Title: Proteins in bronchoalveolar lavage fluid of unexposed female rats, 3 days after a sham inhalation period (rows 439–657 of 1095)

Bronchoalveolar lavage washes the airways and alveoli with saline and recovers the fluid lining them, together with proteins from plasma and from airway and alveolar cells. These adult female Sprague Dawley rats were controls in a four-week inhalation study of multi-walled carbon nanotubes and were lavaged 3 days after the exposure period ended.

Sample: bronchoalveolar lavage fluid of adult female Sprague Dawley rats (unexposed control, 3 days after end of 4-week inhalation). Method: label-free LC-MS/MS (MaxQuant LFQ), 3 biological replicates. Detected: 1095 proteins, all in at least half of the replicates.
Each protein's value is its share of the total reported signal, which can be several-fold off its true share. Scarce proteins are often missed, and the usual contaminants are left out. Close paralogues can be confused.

AABR07065814.2 (Ig-like domain-containing protein) [F1LZ11]: 94 ppm; Nsfl1c (NSFL1 cofactor p47) [O35987]: 92 ppm; Nap1l1 (Nucleosome assembly protein 1-like 1) [Q9Z2G8]: 92 ppm; Capn2 (Calpain-2 catalytic subunit) [Q07009]: 92 ppm; Comt (Catechol O-methyltransferase) [P22734]: 92 ppm; Cmpk1 (UMP-CMP kinase) [Q4KM73]: 91 ppm; Sugt1 (Protein SGT1 homolog) [B0BN85]: 91 ppm; Rps3a (Small ribosomal subunit protein eS1) [P49242]: 91 ppm; Skp1 (S-phase kinase-associated protein 1) [Q6PEC4]: 90 ppm; Muc1 (Mucin-1) [B2GV31]: 89 ppm; F12 (Coagulation factor XII) [D3ZTE0]: 89 ppm; Sri (LOC683667 protein) [B0BNJ1]: 88 ppm; Pcbp2 (Poly(RC) binding protein 2) [Q6AYU5]: 87 ppm; Muc5b (Mucin 5B, oligomeric mucus/gel-forming) [D3ZAU0]: 87 ppm; Rps12 (Small ribosomal subunit protein eS12) [P63324]: 86 ppm; Hspa4 (Heat shock 70 kDa protein 4) [O88600]: 86 ppm; Sfpq [F1LQW3]: 86 ppm; Ptma (Prothymosin alpha) [P06302]: 86 ppm; Lamp1 (Lysosome-associated membrane glycoprotein 1) [P14562]: 85 ppm; Arhgap1 (Rho GTPase activating protein 1) [D4A6C5]: 85 ppm; Hspa9 (Stress-70 protein, mitochondrial) [P48721]: 85 ppm.
Vwa5a (von Willebrand factor A domain-containing protein 5A) [Q75WE7]: 85 ppm; Ganab (Glucosidase II alpha subunit) [D3ZAN3]: 84 ppm; Gnb2/Gnb4 (Guanine nucleotide-binding protein G(I)/G(S)/G(T) subunit beta-2) [P54313]: 84 ppm; Blvra (Biliverdin reductase A) [Q6AZ33]: 83 ppm; Scgb3a2 (Pneumo secretory protein 1) [Q71MM7]: 83 ppm; Rps8 (Small ribosomal subunit protein eS8) [P62243]: 82 ppm; Pafah1b2 (Platelet-activating factor acetylhydrolase IB subunit alpha2) [O35264]: 82 ppm; Minpp1 (Multiple inositol polyphosphate phosphatase 1) [O35217]: 81 ppm; Mvp (Major vault protein) [Q62667]: 81 ppm; Wfdc2 (WAP four-disulfide core domain protein 2) [Q8CHN3]: 80 ppm; Clta (Clathrin light chain A) [P08081]: 80 ppm; Tufm (Elongation factor Tu, mitochondrial) [P85834]: 80 ppm; Rps15a (Small ribosomal subunit protein uS8) [P62246]: 80 ppm; Pfdn2 (Prefoldin subunit 2) [B0BN18]: 80 ppm; Cotl1 (Coactosin-like protein) [B0BNA5]: 78 ppm; RT1-Bb (Rano class II histocompatibility antigen, B-1 beta chain) [P29826]: 78 ppm; S100a11 (Protein S100-A11) [Q6B345]: 78 ppm; Ace2 (Angiotensin-converting enzyme 2) [Q5EGZ1]: 78 ppm; Hmgb2 (High mobility group protein B2) [P52925]: 78 ppm; Acadl (Long-chain specific acyl-CoA dehydrogenase, mitochondrial) [P15650]: 77 ppm; Idh3a (Isocitrate dehydrogenase [NAD] subunit alpha, mitochondrial) [Q99NA5]: 76 ppm.
Ddx39b/Ddx39a (Spliceosome RNA helicase Ddx39b) [Q63413]: 76 ppm; Alad (Delta-aminolevulinic acid dehydratase) [P06214]: 76 ppm; Nme1 (Nucleoside diphosphate kinase A) [Q05982]: 75 ppm; Itih2 (Inter-alpha-trypsin inhibitor heavy chain 2) [D3ZFH5]: 75 ppm; Gstt2 (Glutathione S-transferase theta-2) [P30713]: 74 ppm; Ppp2r1a (Protein phosphatase 2 scaffold subunit A alpha) [Q5XI34]: 74 ppm; Ptpn6 (Tyrosine-protein phosphatase non-receptor type 6) [P81718]: 74 ppm; Rbks (Ribokinase) [D3ZVU4]: 73 ppm; Lztfl1 (Leucine zipper transcription factor-like protein 1) [Q562C6]: 73 ppm; Nucb1 (Nucleobindin-1) [Q63083]: 73 ppm; Kpnb1 (Importin subunit beta-1) [P52296]: 73 ppm; Tmpo (Lamina-associated polypeptide 2, isoform beta) [Q62733]: 73 ppm; Pygl (Glycogen phosphorylase, liver form) [P09811]: 73 ppm; Clint1 (Enthoprotin) [Q6DGF2]: 72 ppm; Thop1 (Thimet oligopeptidase) [P24155]: 72 ppm; Rps9 (Small ribosomal subunit protein uS4) [P29314]: 71 ppm; Ppp2r4 (Serine/threonine-protein phosphatase 2A activator) [B2RYQ2]: 71 ppm; Ppl (Periplakin) [D4A5T8]: 71 ppm; Srsf1 (Serine/arginine-rich splicing factor 1) [D4A9L2]: 71 ppm; Dnaja4 (DnaJ (Hsp40) homolog, subfamily A, member 4) [Q4QR73]: 71 ppm; Ppib (Peptidyl-prolyl cis-trans isomerase B) [P24368]: 71 ppm.
Pabpc1 (Polyadenylate-binding protein 1) [Q9EPH8]: 71 ppm; Ddb1 (DNA damage-binding protein 1) [Q9ESW0]: 70 ppm; Ddah1 (N(G),N(G)-dimethylarginine dimethylaminohydrolase 1) [O08557]: 70 ppm; Cyp2b1/Cyp2b2 (Cytochrome P450 2B1) [P00176]: 70 ppm; P01836 (Ig kappa chain C region, A allele): 69 ppm; Ptbp1 (Polypyrimidine tract-binding protein 1) [Q00438]: 69 ppm; Etfa (Electron transfer flavoprotein subunit alpha, mitochondrial) [P13803]: 69 ppm; LOC680329 [G3V8Z5]: 69 ppm; Enpp2 (Autotaxin) [Q64610]: 69 ppm; Ube2l3 [B2RZA9]: 68 ppm; Eif4a2 (Eukaryotic initiation factor 4A-II) [Q5RKI1]: 68 ppm; Flrt3 (Leucine-rich repeat transmembrane protein FLRT3) [B1H234]: 68 ppm; Rps19 (Small ribosomal subunit protein eS19) [P17074]: 68 ppm; Rhoa (Transforming protein RhoA) [P61589]: 68 ppm; Rpl7 (Large ribosomal subunit protein uL30) [P05426]: 67 ppm; Igfals (Insulin-like growth factor-binding protein complex acid labile subunit) [P35859]: 67 ppm; Calcb (Calcitonin gene-related peptide 2) [P10093]: 67 ppm; Rpl8 (Large ribosomal subunit protein uL2) [P62919]: 67 ppm; Tardbp [I6L9G6]: 67 ppm; LOC100912012 [D3ZUU6]: 66 ppm; Rps16 (Small ribosomal subunit protein uS9) [P62250]: 66 ppm.
Ager (Advanced glycosylation end product-specific receptor) [Q63495]: 65 ppm; Flnb (Filamin B) [D4A8D5]: 65 ppm; Eprs1 (Bifunctional glutamate/proline--tRNA ligase) [Q6TXE9]: 65 ppm; Ckmt1 (Creatine kinase U-type, mitochondrial) [P25809]: 65 ppm; Tfg (RCG52996, isoform CRA_a) [Q6AYR1]: 64 ppm; Psmd11 (26S proteasome non-ATPase regulatory subunit 11) [F1LMZ8]: 64 ppm; Vtn (Vitronectin) [Q3KR94]: 64 ppm; Myh14 (Myosin heavy chain 14) [F1LNF0]: 64 ppm; LOC100363935 [F1LVL4]: 64 ppm; Cpe (Carboxypeptidase E) [P15087]: 63 ppm; Capn1 (Calpain-1 catalytic subunit) [P97571]: 63 ppm; Dpp3 (Dipeptidyl peptidase 3) [O55096]: 63 ppm; Lpl (Lipoprotein lipase) [Q06000]: 63 ppm; Rad23b (UV excision repair protein RAD23 homolog B) [Q4KMA2]: 62 ppm; Cpne3 (Copine 3) [D3ZLA3]: 62 ppm; Ugdh (UDP-glucose 6-dehydrogenase) [O70199]: 62 ppm; Fhl1 (Four and a half LIM domains protein 1) [Q9WUH4]: 62 ppm; Cd36 (Platelet glycoprotein 4) [Q07969]: 61 ppm; Egfr (Receptor protein-tyrosine kinase) [G3V6K6]: 61 ppm; Psmd2 (26S proteasome non-ATPase regulatory subunit 2) [Q4FZT9]: 61 ppm; Hspa4l (Heat shock 70 kDa protein 4L) [B4F772]: 60 ppm.
Echs1 (Enoyl-CoA hydratase, mitochondrial) [P14604]: 60 ppm; Gss (Glutathione synthetase) [P46413]: 60 ppm; H4f3 (H1.3 linker histone, cluster member) [M0R7B4]: 60 ppm; D3ZZ08: 60 ppm; Gprc5a (G protein-coupled receptor, family C, group 5, member A) [A1A5R2]: 60 ppm; Phpt1 [D3ZP47]: 59 ppm; Rpl3 (Large ribosomal subunit protein uL3) [P21531]: 59 ppm; C8b (Complement component C8 beta chain) [P55314]: 58 ppm; Pgls (6-phosphogluconolactonase) [P85971]: 58 ppm; Sars1 (Serine--tRNA ligase, cytoplasmic) [Q6P799]: 58 ppm; Rpl35 (Large ribosomal subunit protein uL29) [P17078]: 58 ppm; Pnpo (Pyridoxine-5'-phosphate oxidase) [O88794]: 58 ppm; Fabp4 (Fatty acid-binding protein, adipocyte) [P70623]: 57 ppm; Rps2 (Small ribosomal subunit protein uS5) [P27952]: 57 ppm; Lcn2 (Neutrophil gelatinase-associated lipocalin) [P30152]: 57 ppm; Lmo7 [E9PTK8]: 56 ppm; Isoc1 (Isochorismatase domain-containing protein 1) [Q6I7R3]: 56 ppm; Serbp1 (SERPINE1 mRNA-binding protein 1) [Q6AXS5]: 56 ppm; Prkcsh (Glucosidase 2 subunit beta) [B1WC34]: 56 ppm; Pls1 (Pls1 protein) [B5DEY0]: 56 ppm; Lbp (Lipopolysaccharide-binding protein) [Q63313]: 56 ppm.
Dag1 (Dystroglycan 1) [F1M8K0]: 55 ppm; Aco1 (Cytoplasmic aconitate hydratase) [Q63270]: 55 ppm; Suclg2 (Succinyl-CoA ligase subunit beta) [F1LPV8]: 55 ppm; Myo6 (Unconventional myosin-VI) [D4A5I9]: 55 ppm; Rab7a (Ras-related protein Rab-7a) [P09527]: 55 ppm; Alpl (Alkaline phosphatase, tissue-nonspecific isozyme) [P08289]: 55 ppm; Psma4 (Proteasome subunit alpha type-4) [P21670]: 55 ppm; Gas6 (Growth arrest-specific protein 6) [Q63772]: 55 ppm; Q5U2Q3 (Ester hydrolase C11orf54 homolog): 55 ppm; Eif1 (Eukaryotic translation initiation factor 1) [B0K008]: 55 ppm; Rps14 (Small ribosomal subunit protein uS11) [P13471]: 54 ppm; Fdps (Farnesyl pyrophosphate synthase) [P05369]: 54 ppm; Copa (Coatomer subunit alpha) [G3V6T1]: 54 ppm; Sord (Sorbitol dehydrogenase) [P27867]: 54 ppm; Ass1 (Argininosuccinate synthase) [P09034]: 54 ppm; Cat (Catalase) [P04762]: 54 ppm; Rpl13 (Large ribosomal subunit protein eL13) [P41123]: 54 ppm; Rrbp1 (Ribosome-binding protein 1) [F1M853]: 53 ppm; Rps25 (Small ribosomal subunit protein eS25) [P62853]: 53 ppm; Shmt1 (Serine hydroxymethyltransferase) [Q6TXG7]: 53 ppm; Cpq (Carboxypeptidase Q) [Q6IRK9]: 53 ppm.
Rps4x (Small ribosomal subunit protein eS4) [P62703]: 53 ppm; Septin2 (Septin-2) [Q91Y81]: 52 ppm; Rpl34 (Large ribosomal subunit protein eL34) [P11250]: 52 ppm; Ube2v1 (Ubiquitin conjugating enzyme E2 V1) [D3ZFY8]: 52 ppm; Galk1 (Galactokinase) [Q5RKH2]: 52 ppm; Rsph9 [D4A5Y7]: 52 ppm; Dctn2 (Dynactin subunit 2) [Q6AYH5]: 52 ppm; F1MAE7: 52 ppm; Acsf2 (Medium-chain acyl-CoA ligase ACSF2, mitochondrial) [Q499N5]: 51 ppm; Eloc (Elongin-C) [P83941]: 51 ppm; Me1 (NADP-dependent malic enzyme) [P13697]: 51 ppm; Sec14l4 (SEC14-like lipid binding 4) [D3ZUU8]: 51 ppm; Vps35 (Vacuolar protein sorting-associated protein 35) [G3V8A5]: 51 ppm; Stat3 (Signal transducer and activator of transcription 3) [P52631]: 50 ppm; Rap1b/Rap1a (Ras-related protein Rap-1b) [Q62636]: 50 ppm; Uggt1 (UDP-glucose:glycoprotein glucosyltransferase 1) [Q9JLA3]: 50 ppm; Rab5c (small monomeric GTPase) [B0BNK1]: 49 ppm; Rps20 (Small ribosomal subunit protein uS10) [P60868]: 49 ppm; Dars1 (Aspartate--tRNA ligase, cytoplasmic) [P15178]: 49 ppm; Adsl (Adenylosuccinate lyase) [D3ZW08]: 49 ppm; Gpd1 (Glycerol-3-phosphate dehydrogenase [NAD(+)], cytoplasmic) [O35077]: 49 ppm.
Sema4a [Q66HA9]: 49 ppm; Naxe (NAD(P)H-hydrate epimerase) [B0BNM1]: 49 ppm; Pura (Transcriptional activator protein Pur-alpha) [P86252]: 49 ppm; Mst1 (Hepatocyte growth factor-like protein) [P70521]: 49 ppm; Rps18 (Small ribosomal subunit protein uS13) [P62271]: 49 ppm; A2ml1 (Alpha-2-macroglobulin-like 1) [D3ZS19]: 49 ppm; Eif4h (Eukaryotic translation initiation factor 4H) [Q5XI72]: 48 ppm; Khsrp (Far upstream element-binding protein 2) [Q99PF5]: 48 ppm; Ap1b1 (AP-1 complex subunit beta-1) [P52303]: 48 ppm; Psmd13 (26S proteasome non-ATPase regulatory subunit 13) [B0BN93]: 48 ppm; Niban2 (Protein Niban 2) [B4F7E8]: 48 ppm; Glul (Glutamine synthetase) [P09606]: 48 ppm; Cttn (Src substrate cortactin) [Q66HL2]: 47 ppm; Blmh (Bleomycin hydrolase) [P70645]: 47 ppm; Aldh3b1 (Aldehyde dehydrogenase family 3 member B1) [Q5XI42]: 47 ppm; Adh1 (Alcohol dehydrogenase 1) [P06757]: 47 ppm; Psmb2 (Proteasome subunit beta type-2) [P40307]: 47 ppm; Cd55 (Cd55 molecule) [Q9Z0M0]: 47 ppm; Ambp (Protein AMBP) [Q64240]: 47 ppm; Prmt1 (Protein arginine N-methyltransferase 1) [Q63009]: 47 ppm; Psmb3 (Proteasome subunit beta type-3) [P40112]: 46 ppm.
Capza1 (F-actin-capping protein subunit alpha-1) [B2GUZ5]: 46 ppm; Adssl1 (Adenylosuccinate synthetase isozyme 1) [M0R629]: 46 ppm; Copb2 (Coatomer subunit beta') [O35142]: 46 ppm; Isyna1 (Inositol-3-phosphate synthase 1) [Q6AYK3]: 46 ppm; Xpnpep1 (Xaa-Pro aminopeptidase 1) [O54975]: 46 ppm; Ybx1 (Y-box-binding protein 1) [P62961]: 46 ppm; Galm (Galactose mutarotase) [Q66HG4]: 46 ppm; Pdlim5 (PDZ and LIM domain protein 5) [Q62920]: 46 ppm; Ppp1cb (Serine/threonine-protein phosphatase PP1-beta catalytic subunit) [P62142]: 46 ppm; Rida (2-iminobutanoate/2-iminopropanoate deaminase) [P52759]: 46 ppm; Rsph4a (Radial spoke head component 4A) [D4A8S8]: 45 ppm; Glud1 (Glutamate dehydrogenase 1, mitochondrial) [P10860]: 45 ppm; Rps21 (Small ribosomal subunit protein eS21) [P05765]: 45 ppm; Pfn2 (Profilin-2) [Q9EPC6]: 45 ppm; Mat2a (S-adenosylmethionine synthase isoform type-2) [P18298]: 45 ppm; Adk (Adenosine kinase) [Q64640]: 45 ppm; Lmna (Prelamin-A/C) [P48679]: 44 ppm; Acat1 (Acetyl-CoA acetyltransferase, mitochondrial) [P17764]: 44 ppm; Ttc38 (Tetratricopeptide repeat protein 38) [D4ACL2]: 44 ppm; Slc34a2 (Sodium-dependent phosphate transport protein 2B) [Q9JJ09]: 44 ppm; Ak1 (Adenylate kinase isoenzyme 1) [P39069]: 44 ppm.
Septin7 (Septin-7) [Q9WVC0]: 44 ppm; Ddx5 (Probable ATP-dependent RNA helicase DDX5) [Q6AYI1]: 43 ppm; ENSRNOG00000068268 (Ig-like domain-containing protein) [M0R628]: 43 ppm; Xpo1 (Exportin-1) [Q80U96]: 43 ppm; M0R6U4: 43 ppm; Tmsb10 (Thymosin beta-10) [P63312]: 43 ppm; Crip2 (Cysteine-rich protein 2) [P36201]: 43 ppm; Rpl35a (Large ribosomal subunit protein eL33) [P04646]: 43 ppm; Casp6 (Caspase-6) [O35397]: 43 ppm.